Rattus norvegicus Ankrd13a – Ankyrin repeat domain 13a

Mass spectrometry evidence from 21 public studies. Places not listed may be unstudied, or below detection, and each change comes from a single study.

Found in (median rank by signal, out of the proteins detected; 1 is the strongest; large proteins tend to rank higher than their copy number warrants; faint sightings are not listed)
  spermatids; #1200 of 4200 (1 study)
  spermatocytes; #1400 of 4300 (1 study)
  INS-1E cells; #2500 of 10000 (1 study)
  lung; #2300 of 7600 (2 studies, 2300 to 2400)
  testis; #1900 of 4400 (2 studies, 1800 to 2100)
  thymus; #1800 of 3800 (1 study)
  heart primordium; #2500 of 7200 (1 study)
  primitive heart tube; #2600 of 7100 (1 study)
  oligodendrocyte precursor cells; #2200 of 3400 (1 study)
  cerebellar white matter; #2700 of 4900 (1 study)
  kidney; #3500 of 6500 (2 studies, 3400 to 3600)
  cultured neuronal cells; #3500 of 6300 (1 study)
  INS-1 cells; #3200 of 5000 (1 study)
  Sertoli cells; #3000 of 4400 (1 study)
  cerebellum molecular layer; #3400 of 5100 (1 study)
  trigeminal ganglion; #3300 of 4800 (1 study)
  heart; #3800 of 6500 (2 studies, 3200 to 4400)
  neurointermediate lobe of pituitary; #4200 of 7400 (2 studies, 4100 to 4400)
  bone marrow mesenchymal stromal cells; #4200 of 7300 (1 study)
  right ventricle; #3600 of 5300 (1 study)
  left ventricle; #3700 of 5400 (1 study)
  right atrium; #4000 of 5700 (1 study)
  glomerulus; #4200 of 6200 (1 study)

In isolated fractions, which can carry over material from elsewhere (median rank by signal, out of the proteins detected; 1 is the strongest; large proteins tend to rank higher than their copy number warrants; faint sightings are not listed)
  cultured neuronal cells, culture medium; #98 of 2900 (1 study)
  INS-1E cells, cytoplasm; #1600 of 6800 (1 study)

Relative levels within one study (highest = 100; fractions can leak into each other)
  testis 100, lung 57, kidney 34
  fractions of INS-1E cells: cytoplasm 100, whole 54, nucleus 25, membranes 12

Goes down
  membrane-enriched fraction of rat L6 myoblast cell line differentiated into myotubes; 7-day myotubes vs undifferentiated myoblasts: 1.3× (n=3)

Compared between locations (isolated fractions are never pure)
  Rattus norvegicus INS-1E cells; membrane fraction vs total lysate: 5.5× lower (n=3)
  Rattus norvegicus INS-1E cells; nucleus vs total lysate: 2.3× lower (n=3)
  Rattus norvegicus; lung vs kidney: 1.6× higher (n=4)
  Rattus norvegicus; testis vs kidney: 3× higher (n=4)